## APZ42_022565 – PrdX deacylase domain-containing protein 1, Daphnia magna

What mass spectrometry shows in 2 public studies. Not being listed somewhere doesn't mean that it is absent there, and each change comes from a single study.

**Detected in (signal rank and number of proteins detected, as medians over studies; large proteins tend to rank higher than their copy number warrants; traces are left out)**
* gut; #1400 of 5000 (1 study)
* whole body; #1700 of 4400 (1 study)
* whole organism; #1300 of 2300 (1 study)